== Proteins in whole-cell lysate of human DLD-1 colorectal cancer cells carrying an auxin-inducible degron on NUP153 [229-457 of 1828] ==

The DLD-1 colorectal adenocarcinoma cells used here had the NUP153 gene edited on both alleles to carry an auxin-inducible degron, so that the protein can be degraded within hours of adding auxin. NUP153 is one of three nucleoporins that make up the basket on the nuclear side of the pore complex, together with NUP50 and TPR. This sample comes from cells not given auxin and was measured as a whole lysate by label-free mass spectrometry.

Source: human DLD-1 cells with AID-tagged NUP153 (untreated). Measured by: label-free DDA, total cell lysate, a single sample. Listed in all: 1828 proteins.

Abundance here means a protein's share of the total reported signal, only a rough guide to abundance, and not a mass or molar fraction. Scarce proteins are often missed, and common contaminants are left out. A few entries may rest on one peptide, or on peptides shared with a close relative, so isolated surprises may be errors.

Gene	Protein id	Protein name	Share (%)
SF3B1	O75533	Splicing factor 3B subunit 1	0.098
EPS8L2	Q9H6S3	Epidermal growth factor receptor kinase substrate 8-like protein 2	0.097
RARS1	P54136	Arginine--tRNA ligase, cytoplasmic	0.097
PDCD6IP	Q8WUM4	Programmed cell death 6-interacting protein	0.097
RPS13	P62277	Small ribosomal subunit protein uS15	0.097
NME1	P15531	Nucleoside diphosphate kinase A	0.097
HADHA	P40939	Trifunctional enzyme subunit alpha, mitochondrial	0.096
IPO7	O95373	Importin-7	0.095
RPS6	P62753	Small ribosomal subunit protein eS6	0.095
PTGES3	Q15185	Prostaglandin E synthase 3	0.095
CTNNB1	P35222	Catenin beta-1	0.095
NARS1	O43776	Asparagine--tRNA ligase, cytoplasmic	0.094
ABCE1	P61221	ATP-binding cassette sub-family E member 1	0.092
RPL13A	P40429	Large ribosomal subunit protein uL13	0.092
PSMC4	P43686	26S proteasome regulatory subunit 6B	0.091
ACTG1	P63261	Actin, cytoplasmic 2	0.091
ACAT1	P24752	Acetyl-CoA acetyltransferase, mitochondrial	0.09
PSMC6	P62333	26S proteasome regulatory subunit 10B	0.089
GCN1	Q92616	Stalled ribosome sensor GCN1	0.089
MCM3	P25205	DNA replication licensing factor MCM3	0.089
RPS21	P63220	Small ribosomal subunit protein eS21	0.089
MCM6	Q14566	DNA replication licensing factor MCM6	0.088
MACROH2A1	O75367	Core histone macro-H2A.1	0.087
SSB	P05455	Lupus La protein	0.087
MYL6	P60660	Myosin light polypeptide 6	0.086
DARS1	P14868	Aspartate--tRNA ligase, cytoplasmic	0.086
SND1	Q7KZF4	Staphylococcal nuclease domain-containing protein 1	0.086
HSD17B4	P51659	Peroxisomal multifunctional enzyme type 2	0.084
RPN2	P04844	Dolichyl-diphosphooligosaccharide--protein glycosyltransferase subunit 2	0.084
IMMT	Q16891	MICOS complex subunit MIC60	0.084
MCM2	P49736	DNA replication licensing factor MCM2	0.083
CTNNA1	P35221	Catenin alpha-1	0.083
HSD17B10	Q99714	3-hydroxyacyl-CoA dehydrogenase type-2	0.083
TARS1	P26639	Threonine--tRNA ligase 1, cytoplasmic	0.083
DDB1	Q16531	DNA damage-binding protein 1	0.083
FKBP4	Q02790	Peptidyl-prolyl cis-trans isomerase FKBP4	0.082
RPL27A	P46776	Large ribosomal subunit protein uL15	0.082
CAPN1	P07384	Calpain-1 catalytic subunit	0.081
RCC2	Q9P258	Protein RCC2	0.081
RPL30	P62888	Large ribosomal subunit protein eL30	0.081
EIF2S1	P05198	Eukaryotic translation initiation factor 2 subunit 1	0.081
LAP3	P28838	Cytosol aminopeptidase	0.081
BSG	P35613	Basigin	0.08
SUPT16H	Q9Y5B9	FACT complex subunit SPT16	0.08
RPL19	P84098	Large ribosomal subunit protein eL19	0.08
MYOF	Q9NZM1	Myoferlin	0.08
DDX1	Q92499	ATP-dependent RNA helicase DDX1	0.08
RUVBL1	Q9Y265	RuvB-like 1	0.08
CAD	P27708	Multifunctional protein CAD	0.08
MARS1	P56192	Methionine--tRNA ligase, cytoplasmic	0.079
CNDP2	Q96KP4	Cytosolic non-specific dipeptidase	0.078
ETFA	P13804	Electron transfer flavoprotein subunit alpha, mitochondrial	0.078
MCM4	P33991	DNA replication licensing factor MCM4	0.078
YWHAB	P31946	14-3-3 protein beta/alpha	0.078
APEX1	P27695	DNA repair nuclease/redox regulator APEX1	0.078
FH	P07954	Fumarate hydratase, mitochondrial	0.078
QARS1	P47897	Glutamine--tRNA ligase	0.077
RPL23A	P62750	Large ribosomal subunit protein uL23	0.076
PSMC3	P17980	26S proteasome regulatory subunit 6A	0.076
WARS1	P23381	Tryptophan--tRNA ligase, cytoplasmic	0.076
YWHAQ	P27348	14-3-3 protein theta	0.076
EFTUD2	Q15029	116 kDa U5 small nuclear ribonucleoprotein component	0.075
ANP32A	P39687	Acidic leucine-rich nuclear phosphoprotein 32 family member A	0.075
GDI2	P50395	Rab GDP dissociation inhibitor beta	0.074
RAB7A	P51149	Ras-related protein Rab-7a	0.074
RPS14	P62263	Small ribosomal subunit protein uS11	0.074
HNRNPDL	O14979	Heterogeneous nuclear ribonucleoprotein D-like	0.074
HNRNPA0	Q13151	Heterogeneous nuclear ribonucleoprotein A0	0.074
S100A10	P60903	Protein S100-A10	0.074
RPL17	P18621	Large ribosomal subunit protein uL22	0.074
ASNS	P08243	Asparagine synthetase [glutamine-hydrolyzing]	0.073
RSL1D1	O76021	Ribosomal L1 domain-containing protein 1	0.073
CCAR2	Q8N163	Cell cycle and apoptosis regulator protein 2	0.073
PSMA5	P28066	Proteasome subunit alpha type-5	0.072
RPL32	P62910	Large ribosomal subunit protein eL32	0.071
DSG2	Q14126	Desmoglein-2	0.071
PSMA4	P25789	Proteasome subunit alpha type-4	0.071
ACTR3	P61158	Actin-related protein 3	0.071
SF3B3	Q15393	Splicing factor 3B subunit 3	0.071
SEPTIN9	Q9UHD8	Septin-9	0.07
GFPT1	Q06210	Glutamine--fructose-6-phosphate aminotransferase [isomerizing] 1	0.07
CBX3	Q13185	Chromobox protein homolog 3	0.07
EEF1B2	P24534	Elongation factor 1-beta	0.07
RPL10	P27635	Large ribosomal subunit protein uL16	0.07
RPL28	P46779	Large ribosomal subunit protein eL28	0.07
SYNCRIP	O60506	Heterogeneous nuclear ribonucleoprotein Q	0.069
FAT1	Q14517	Protocadherin Fat 1	0.069
CAPZB	P47756	F-actin-capping protein subunit beta	0.069
TFRC	P02786	Transferrin receptor protein 1	0.069
RPS25	P62851	Small ribosomal subunit protein eS25	0.069
PSMC2	P35998	26S proteasome regulatory subunit 7	0.069
HNRNPH3	P31942	Heterogeneous nuclear ribonucleoprotein H3	0.069
ACAA2	P42765	3-ketoacyl-CoA thiolase, mitochondrial	0.068
DDOST	P39656	Dolichyl-diphosphooligosaccharide--protein glycosyltransferase 48 kDa subunit	0.068
SEPTIN2	Q15019	Septin-2	0.068
TPT1	P13693	Translationally-controlled tumor protein	0.068
RPLP0	P05388	Large ribosomal subunit protein uL10	0.068
SRSF7	Q16629	Serine/arginine-rich splicing factor 7	0.067
PUF60	Q9UHX1	Poly(U)-binding-splicing factor PUF60	0.067
CAPZA1	P52907	F-actin-capping protein subunit alpha-1	0.067
PSMC5	P62195	26S proteasome regulatory subunit 8	0.067
RPL18A	Q02543	Large ribosomal subunit protein eL20	0.067
CALU	O43852	Calumenin	0.066
SNRPD2	P62316	Small nuclear ribonucleoprotein Sm D2	0.066
HNRNPUL2	Q1KMD3	Heterogeneous nuclear ribonucleoprotein U-like protein 2	0.066
MCM5	P33992	DNA replication licensing factor MCM5	0.066
PSMD2	Q13200	26S proteasome non-ATPase regulatory subunit 2	0.066
SERPINH1	P50454	Serpin H1	0.066
ITGB4	P16144	Integrin beta-4	0.066
CAPNS1	P04632	Calpain small subunit 1	0.065
HNRNPD	Q14103	Heterogeneous nuclear ribonucleoprotein D0	0.065
RPS17	P08708	Small ribosomal subunit protein eS17	0.065
SLC12A2	P55011	Solute carrier family 12 member 2	0.065
GLUD1	P00367	Glutamate dehydrogenase 1, mitochondrial	0.065
ELAVL1	Q15717	ELAV-like protein 1	0.065
ETFB	P38117	Electron transfer flavoprotein subunit beta	0.064
FABP5	Q01469	Fatty acid-binding protein 5	0.064
EIF3I	Q13347	Eukaryotic translation initiation factor 3 subunit I	0.064
TRA2B	P62995	Transformer-2 protein homolog beta	0.064
RPL27	P61353	Large ribosomal subunit protein eL27	0.063
LASP1	Q14847	LIM and SH3 domain protein 1	0.063
TARDBP	Q13148	TAR DNA-binding protein 43	0.063
PSMA2	P25787	Proteasome subunit alpha type-2	0.063
LRRC59	Q96AG4	Leucine-rich repeat-containing protein 59	0.062
RANBP1	P43487	Ran-specific GTPase-activating protein	0.062
SRRM2	Q9UQ35	Serine/arginine repetitive matrix protein 2	0.062
CDC42	P60953	Cell division control protein 42 homolog	0.062
TUBB4B	P68371	Tubulin beta-4B chain	0.062
PSMA3	P25788	Proteasome subunit alpha type-3	0.061
GOT2	P00505	Aspartate aminotransferase, mitochondrial	0.061
CTTN	Q14247	Src substrate cortactin	0.061
ESYT1	Q9BSJ8	Extended synaptotagmin-1	0.06
CORO1C	Q9ULV4	Coronin-1C	0.06
TNPO1	Q92973	Transportin-1	0.06
THRAP3	Q9Y2W1	Thyroid hormone receptor-associated protein 3	0.06
CDC37	Q16543	Hsp90 co-chaperone Cdc37	0.06
RPL24	P83731	Large ribosomal subunit protein eL24	0.059
COPA	P53621	Coatomer subunit alpha	0.059
SNU13	P55769	NHP2-like protein 1	0.059
ACO2	Q99798	Aconitate hydratase, mitochondrial	0.059
RPL22	P35268	Large ribosomal subunit protein eL22	0.058
CRYZ	Q08257	Quinone oxidoreductase	0.058
G3BP1	Q13283	Ras GTPase-activating protein-binding protein 1	0.058
NAP1L4	Q99733	Nucleosome assembly protein 1-like 4	0.058
PSMB6	P28072	Proteasome subunit beta type-6	0.058
ACTR2	P61160	Actin-related protein 2	0.058
PSMB1	P20618	Proteasome subunit beta type-1	0.058
FBL	P22087	rRNA 2'-O-methyltransferase fibrillarin	0.058
MYO1C	O00159	Unconventional myosin-Ic	0.057
ADAR	P55265	Double-stranded RNA-specific adenosine deaminase	0.057
PRPF8	Q6P2Q9	Pre-mRNA-processing-splicing factor 8	0.057
SSBP1	Q04837	Single-stranded DNA-binding protein, mitochondrial	0.056
SLC2A1	P11166	Solute carrier family 2, facilitated glucose transporter member 1	0.056
RANGAP1	P46060	Ran GTPase-activating protein 1	0.056
RPS24	P62847	Small ribosomal subunit protein eS24	0.055
KARS1	Q15046	Lysine--tRNA ligase	0.055
RPL23	P62829	Large ribosomal subunit protein uL14	0.055
USP5	P45974	Ubiquitin carboxyl-terminal hydrolase 5	0.055
ITGB1	P05556	Integrin beta-1	0.055
EIF6	P56537	Eukaryotic translation initiation factor 6	0.054
PDLIM1	O00151	PDZ and LIM domain protein 1	0.054
CORO1A	P31146	Coronin-1A	0.053
PKP3	Q9Y446	Plakophilin-3	0.053
RPL31	P62899	Large ribosomal subunit protein eL31	0.053
SUB1	P53999	Activated RNA polymerase II transcriptional coactivator p15	0.053
PNPT1	Q8TCS8	Polyribonucleotide nucleotidyltransferase 1, mitochondrial	0.053
SRRT	Q9BXP5	Serrate RNA effector molecule homolog	0.053
HDLBP	Q00341	Vigilin	0.052
ATP2A2	P16615	Sarcoplasmic/endoplasmic reticulum calcium ATPase 2	0.052
USP14	P54578	Ubiquitin carboxyl-terminal hydrolase 14	0.052
RAB1A	P62820	Ras-related protein Rab-1A	0.052
RPS15	P62841	Small ribosomal subunit protein uS19	0.052
BANF1	O75531	Barrier-to-autointegration factor	0.052
RTCB	Q9Y3I0	RNA-splicing ligase RtcB homolog	0.051
TMPO	ENSG00000120802	c("Lamina-associated polypeptide 2, isoforms beta/gamma	0.051
EIF3B	P55884	Eukaryotic translation initiation factor 3 subunit B	0.051
TPP2	P29144	Tripeptidyl-peptidase 2	0.051
YBX1	P67809	Y-box-binding protein 1	0.051
H1-4	P10412	Histone H1.4	0.051
NOLC1	Q14978	Nucleolar and coiled-body phosphoprotein 1	0.05
HUWE1	Q7Z6Z7	E3 ubiquitin-protein ligase HUWE1	0.05
KHDRBS1	Q07666	KH domain-containing, RNA-binding, signal transduction-associated protein 1	0.05
SF3A1	Q15459	Splicing factor 3A subunit 1	0.049
AHSA1	O95433	Activator of 90 kDa heat shock protein ATPase homolog 1	0.049
FARSB	Q9NSD9	Phenylalanine--tRNA ligase beta subunit	0.049
RBM14	Q96PK6	RNA-binding protein 14	0.049
ARPC1B	O15143	Actin-related protein 2/3 complex subunit 1B	0.049
FUS	P35637	RNA-binding protein FUS	0.049
KPNA2	P52292	Importin subunit alpha-1	0.049
RPL29	P47914	Large ribosomal subunit protein eL29	0.049
PSMD7	P51665	26S proteasome non-ATPase regulatory subunit 7	0.049
EIF5B	O60841	Eukaryotic translation initiation factor 5B	0.048
USO1	O60763	General vesicular transport factor p115	0.048
MAPRE1	Q15691	Microtubule-associated protein RP/EB family member 1	0.048
DDX21	Q9NR30	Nucleolar RNA helicase 2	0.048
TJP2	Q9UDY2	Tight junction protein 2	0.048
C1QBP	Q07021	Complement component 1 Q subcomponent-binding protein, mitochondrial	0.048
DEK	P35659	Protein DEK	0.048
ACAA1	P09110	3-ketoacyl-CoA thiolase, peroxisomal	0.048
RCN1	Q15293	Reticulocalbin-1	0.047
EPB41L2	O43491	Band 4.1-like protein 2	0.047
TCOF1	Q13428	Treacle protein	0.047
HMGN2	P05204	Non-histone chromosomal protein HMG-17	0.047
ANP32B	Q92688	Acidic leucine-rich nuclear phosphoprotein 32 family member B	0.046
VAPA	Q9P0L0	Vesicle-associated membrane protein-associated protein A	0.046
FKBP3	Q00688	Peptidyl-prolyl cis-trans isomerase FKBP3	0.046
DAZAP1	Q96EP5	DAZ-associated protein 1	0.046
PPIF	P30405	Peptidyl-prolyl cis-trans isomerase F, mitochondrial	0.046
EIF3H	O15372	Eukaryotic translation initiation factor 3 subunit H	0.046
PYCR1	P32322	Pyrroline-5-carboxylate reductase 1, mitochondrial	0.046
SRP9	P49458	Signal recognition particle 9 kDa protein	0.046
RBBP7	Q16576	Histone-binding protein RBBP7	0.045
AP2B1	P63010	AP-2 complex subunit beta	0.045
SF1	Q15637	Splicing factor 1	0.044
EIF2S2	P20042	Eukaryotic translation initiation factor 2 subunit 2	0.044
LMAN1	P49257	Protein ERGIC-53	0.044
RPL14	P50914	Large ribosomal subunit protein eL14	0.044
EIF4B	P23588	Eukaryotic translation initiation factor 4B	0.044
AIMP1	Q12904	Aminoacyl tRNA synthase complex-interacting multifunctional protein 1	0.043
EIF3F	O00303	Eukaryotic translation initiation factor 3 subunit F	0.043
SF3B2	Q13435	Splicing factor 3B subunit 2	0.042
HDGF	P51858	Hepatoma-derived growth factor	0.042
HADH	Q16836	Hydroxyacyl-coenzyme A dehydrogenase, mitochondrial	0.042
PLXNB2	O15031	Plexin-B2	0.042
PSMD3	O43242	26S proteasome non-ATPase regulatory subunit 3	0.042
VDAC3	Q9Y277	Non-selective voltage-gated ion channel VDAC3	0.042
TPR	P12270	Nucleoprotein TPR	0.042
LIMA1	Q9UHB6	LIM domain and actin-binding protein 1	0.042
UPF1	Q92900	Regulator of nonsense transcripts 1	0.042